== MASP2 – MBL associated serine protease 2, Sus scrofa ==

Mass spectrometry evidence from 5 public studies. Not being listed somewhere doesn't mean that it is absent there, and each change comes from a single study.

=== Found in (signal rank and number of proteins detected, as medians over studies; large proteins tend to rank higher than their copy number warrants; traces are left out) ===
- blood plasma; no. 310 of 1000 (1 study)
- blood serum; no. 200 of 320 (1 study)
- artery; no. 1200 of 2100 (1 study)

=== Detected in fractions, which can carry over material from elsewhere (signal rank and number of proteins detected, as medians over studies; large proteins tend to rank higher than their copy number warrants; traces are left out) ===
- blood plasma, depleted of abundant proteins; no. 220 of 1100 (1 study)
- seminal plasma, extracellular vesicles; no. 340 of 1200 (1 study)

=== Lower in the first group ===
- abdominal sepsis with early APRV vs sham laparotomy [blood plasma of female Yorkshire pigs depleted of abundant proteins, 36 h into the experiment]: 3.3x (n=4)